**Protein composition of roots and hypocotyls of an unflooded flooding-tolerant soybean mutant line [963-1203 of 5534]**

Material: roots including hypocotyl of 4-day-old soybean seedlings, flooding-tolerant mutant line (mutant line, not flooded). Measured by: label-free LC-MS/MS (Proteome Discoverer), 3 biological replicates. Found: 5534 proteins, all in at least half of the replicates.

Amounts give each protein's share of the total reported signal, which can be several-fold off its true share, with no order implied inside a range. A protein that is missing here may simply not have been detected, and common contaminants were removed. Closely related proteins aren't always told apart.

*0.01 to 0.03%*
symbol	description
4CL2	4-coumarate:CoA ligase isoenzyme 2
A8HTK0	Thioredoxin h1
ALDH11A1	Aldedh domain-containing protein
ALDH12A2	Aldedh domain-containing protein
ALDH18B2	Delta-1-pyrroline-5-carboxylate synthase
ALDH2B1	Aldedh domain-containing protein
ALDH2C5	Aldedh domain-containing protein
AOC5	Allene-oxide cyclase
atp8	Mitochondrial protein YMF19
C6SXP1	EF1_GNE domain-containing protein
C6T017	Large ribosomal subunit protein uL6 alpha-beta domain-containing protein
C6T2X0	NAD(P)H dehydrogenase (quinone)
C6T3L6	Embryo-specific protein 3
C6T7J5	Aldo_ket_red domain-containing protein
C6T7R6	S-methyl-5-thioribose kinase
C6T973	ATP synthase protein MI25
C6TBG9	Adenosine kinase
C6TCI6	Glutamate decarboxylase
C6TFM7	Glutaredoxin-dependent peroxiredoxin
C6TGV1	3-isopropylmalate dehydrogenase
C6TIR2	Calmodulin
C6TJF6	Annexin
C6TJM2	RmlD_sub_bind domain-containing protein
C6TKJ2	Xyloglucan endotransglucosylase/hydrolase
C6TL20	Lipase_GDSL domain-containing protein
C6TN55	Transaldolase
C6TNN5	ZnMc domain-containing protein
GBP	Glucan endo-1,3-beta-D-glucosidase
GLYMA_01G225200	AMP-binding domain-containing protein
GLYMA_02G068900	Xyloglucan endotransglucosylase/hydrolase
GLYMA_02G141800	Glutathione reductase
GLYMA_02G199700	UBC core domain-containing protein
GLYMA_02G258800	Protein transport protein Sec61 subunit gamma
GLYMA_03G060300	Chlorophyll a-b binding protein, chloroplastic
GLYMA_03G146100	Aha1_N domain-containing protein
GLYMA_03G246300	Ribose-5-phosphate isomerase
GLYMA_04G028500	Thioredoxin domain-containing protein
GLYMA_04G041500	Cysteine proteinase
GLYMA_04G055900	Ferredoxin-like protein
GLYMA_04G107900	Usp domain-containing protein
GLYMA_04G133100	AICAR transformylase
GLYMA_04G226400	PHB domain-containing protein
GLYMA_05G058100	L-lactate dehydrogenase
GLYMA_05G217300	Dynamin-related protein 5A
GLYMA_05G231900	Aldedh domain-containing protein
GLYMA_06G007900	Complex I-B22
GLYMA_06G020700	Methyltransferase
GLYMA_06G024100	Tubulin beta chain
GLYMA_07G046000	Pectinesterase
GLYMA_07G221300	Glycine cleavage system H protein
GLYMA_07G258600	TPT domain-containing protein
GLYMA_09G022400	Peroxidase
GLYMA_09G166000	eRF1_1 domain-containing protein
GLYMA_10G155300	Uncharacterized protein
GLYMA_10G205500	Phosphoenolpyruvate carboxylase
GLYMA_10G293800	Formyltetrahydrofolate synthetase
GLYMA_11G095100	(1->3)-beta-glucan endohydrolase
GLYMA_11G141200	NAD(P)-bd_dom domain-containing protein
GLYMA_11G171400	Asparagine synthetase [glutamine-hydrolyzing]
GLYMA_12G019800	Epimerase domain-containing protein
GLYMA_12G084100	Epimerase domain-containing protein
GLYMA_12G088300	Poly [ADP-ribose] polymerase
GLYMA_13G072500	Nudix hydrolase domain-containing protein
GLYMA_13G266100	Non-specific serine/threonine protein kinase
GLYMA_13G323600	Plasma membrane-associated AAA-ATPase
GLYMA_14G003200	Coproporphyrinogen oxidase
GLYMA_14G085800	Cysteine proteinase
GLYMA_15G108400	Lactoylglutathione lyase
GLYMA_15G147700	40S ribosomal protein S21
GLYMA_15G261900	Phosphoglycerate kinase
GLYMA_16G046500	40S ribosomal protein S27
GLYMA_16G074600	60S ribosomal protein L13
GLYMA_16G088200	Peptidylprolyl isomerase
GLYMA_18G286200	Beta-hexosaminidase
GLYMA_19G186100	Tonoplast intrinsic protein
GLYMA_19G228800	small monomeric GTPase
GLYMA_19G249000	Peptidyl-prolyl cis-trans isomerase
GLYMA_20G211200	Pyruvate kinase
GmCSyGT1	UDP glucuronic acid:soyasapogenol glucuronosyltransferase
Gmppc2	Phosphoenolpyruvate carboxylase
GmSGT2	Soyasapogenol B glucuronide galactosyltransferase
H-1	Ferritin
IFR1	Isoflavone reductase
LOC100125585	Acyl-CoA oxidase
LOC100127429	Sucrose-phosphate synthase
LOC100170756	Uncharacterized protein
LOC100301904	Long-chain-fatty-acid--CoA ligase
LOC100305867	Bet_v_1 domain-containing protein
LOC100306255	Uncharacterized GPI-anchored protein At5g19230-like domain-containing protein
LOC100306384	Protein groES
LOC100306603	UMP-CMP kinase
LOC100499900	UBC core domain-containing protein
LOC100499978	Ribosomal protein L13a
LOC100500006	C2 domain-containing protein
LOC100500108	60S ribosomal protein L18a
LOC100500678	Nascent polypeptide-associated complex subunit beta
LOC100527385	60S acidic ribosomal protein P3
LOC100527559	Uncharacterized protein
LOC100527647	40S ribosomal protein S19
LOC100775180	Citrate synthase
LOC100775287	SERPIN domain-containing protein
LOC100775828	Ornithine transcarbamylase
LOC100776005	Uncharacterized protein
LOC100777103	Adenine phosphoribosyltransferase
LOC100777628	RNA helicase
LOC100779713	Nicalin
LOC100780213	Acetyl-CoA C-acetyltransferase
LOC100781403	Transmembrane 9 superfamily member
LOC100781680	Transket_pyr domain-containing protein
LOC100782717	K Homology domain-containing protein
LOC100782932	ACT domain-containing protein ACR
LOC100784101	Ribosomal_L6e_N domain-containing protein
LOC100784471	Transmembrane 9 superfamily member
LOC100784806	Oxygen-evolving enhancer protein 2
LOC100785671	26S proteasome non-ATPase regulatory subunit 5
LOC100786457	Proteasome subunit alpha type
LOC100787122	Protein TPLATE
LOC100787543	Uncharacterized protein
LOC100788043	Leghemoglobin reductase
LOC100788278	Methanethiol oxidase
LOC100788988	Pept_C1 domain-containing protein
LOC100789291	Ferredoxin--NADP reductase, chloroplastic
LOC100789495	UBC core domain-containing protein
LOC100789879	Acetohydroxy-acid reductoisomerase
LOC100790835	NAD(P)-bd_dom domain-containing protein
LOC100790952	Succinate--CoA ligase
LOC100791001	Uncharacterized protein
LOC100791439	L-gulonolactone oxidase
LOC100791763	methylcrotonoyl-CoA carboxylase
LOC100791865	Dipeptidylpeptidase IV N-terminal domain-containing protein
LOC100792324	60S ribosomal protein L7a
LOC100792416	EF-hand domain-containing protein
LOC100792563	CN hydrolase domain-containing protein
LOC100792645	Carboxypeptidase
LOC100792657	Aldo_ket_red domain-containing protein
LOC100792702	Importin N-terminal domain-containing protein
LOC100793264	Aconitate hydratase
LOC100793356	GDP-L-fucose synthase
LOC100793702	Chlorophyll a-b binding protein, chloroplastic
LOC100793715	(1->3)-beta-glucan endohydrolase
LOC100793768	PKS_ER domain-containing protein
LOC100793840	Ferredoxin--NADP reductase, chloroplastic
LOC100793968	Uncharacterized protein
LOC100794121	M20_dimer domain-containing protein
LOC100795045	KH type-2 domain-containing protein
LOC100795507	60S ribosomal protein L36
LOC100795759	CTLH domain-containing protein
LOC100796372	CS domain-containing protein
LOC100796543	RRM domain-containing protein
LOC100797018	Peptidase A1 domain-containing protein
LOC100797187	CYTOSOL_AP domain-containing protein
LOC100797539	Uncharacterized protein
LOC100797583	alanine--glyoxylate transaminase
LOC100798053	Sulfurtransferase
LOC100798112	Non-specific lipid-transfer protein
LOC100798184	Tyrosinase copper-binding domain-containing protein
LOC100798459	Triosephosphate isomerase, chloroplastic
LOC100799124	RRM domain-containing protein
LOC100799603	ATP-synt_DE_N domain-containing protein
LOC100799747	Pyruvate kinase
LOC100800151	Protein ROOT HAIR DEFECTIVE 3 homolog
LOC100800696	mitochondrial processing peptidase
LOC100801609	Ornithine aminotransferase
LOC100801962	2Fe-2S ferredoxin-type domain-containing protein
LOC100802118	DLH domain-containing protein
LOC100802120	Ubiquitin carboxyl-terminal hydrolase
LOC100802730	Phosphoglucomutase (alpha-D-glucose-1,6-bisphosphate-dependent)
LOC100802984	Remorin C-terminal domain-containing protein
LOC100803126	AMP-binding domain-containing protein
LOC100803217	Uncharacterized protein
LOC100803793	Protein transport protein SEC23
LOC100804290	Alpha-galactosidase
LOC100805227	Carboxypeptidase
LOC100805303	Threonine synthase
LOC100805577	UBC core domain-containing protein
LOC100805602	Ubiquitin carboxyl-terminal hydrolase
LOC100806381	Serine protease EDA2
LOC100806382	CRAL-TRIO domain-containing protein
LOC100807007	Beta-adaptin-like protein
LOC100807062	O-fucosyltransferase family protein
LOC100807226	DJ-1/PfpI domain-containing protein
LOC100807752	Dynamin-related protein 3A
LOC100807798	Aldo_ket_red domain-containing protein
LOC100807846	HP domain-containing protein
LOC100807957	ATP-dependent 6-phosphofructokinase
LOC100808070	Oxysterol-binding protein
LOC100808597	Serine/threonine-protein phosphatase
LOC100808747	40S ribosomal protein S3a
LOC100808966	LysM domain-containing protein
LOC100809491	ABC transporter domain-containing protein
LOC100809495	Lipoyl-binding domain-containing protein
LOC100809535	AA_TRNA_LIGASE_II domain-containing protein
LOC100810626	Neutral ceramidase
LOC100810630	Protein TIC110, chloroplastic
LOC100811089	3-phosphoshikimate 1-carboxyvinyltransferase
LOC100811217	Shikimate dehydrogenase
LOC100811399	Glycerophosphodiester phosphodiesterase
LOC100811628	Dirigent protein
LOC100811690	AB hydrolase-1 domain-containing protein
LOC100812151	Cation_ATPase_N domain-containing protein
LOC100812202	Aspartokinase
LOC100812544	AB hydrolase-1 domain-containing protein
LOC100813447	GST C-terminal domain-containing protein
LOC100813859	Nodulin-related protein 1
LOC100813963	V-type proton ATPase subunit C
LOC100814312	Osmotin-like protein
LOC100814379	PCI domain-containing protein
LOC100814417	Coatomer subunit beta
LOC100814518	Chorismate synthase
LOC100814740	Beta-glucosidase
LOC100814757	Aspartate-semialdehyde dehydrogenase
LOC100815639	Annexin
LOC100815931	Glutamine amidotransferase type-2 domain-containing protein
LOC100817128	Uncharacterized protein
LOC100817144	Uncharacterized protein
LOC100817266	Phosphotransferase
LOC100817294	Glyco_hyd_65N_2 domain-containing protein
LOC100817414	5-oxoprolinase
LOC100817415	3'(2'),5'-bisphosphate nucleotidase
LOC100817492	E1 ubiquitin-activating enzyme
LOC100818694	Uncharacterized protein
LOC100819533	Arginyl-tRNA synthetase
LOC100819858	Mitochondrial import receptor subunit TOM20
LOC100819919	Pyr_redox_2 domain-containing protein
LOC100820155	Phosphoglycerate mutase (2,3-diphosphoglycerate-independent)
LOC547631	Cysteine synthase
LOC547652	UBC core domain-containing protein
LOC547714	DUF1338 domain-containing protein
LOC547725	Branched-chain-amino-acid aminotransferase-like protein 1
LOC548079	Proliferating cell nuclear antigen
O23958	Metallothionein-II protein
PAO1	Amine oxidase
petB	Cytochrome b6
psaB	Photosystem I P700 chlorophyll a apoprotein A2
psaC	Photosystem I iron-sulfur center
psbA	Photosystem II protein D1
psbC	Photosystem II CP43 reaction center protein
Rsdv1-like	Rsdv1 resistance like protein
SACPD	Acyl-[acyl-carrier-protein] desaturase
sEPa2	Peroxidase
SOYAP2	Aspartic proteinase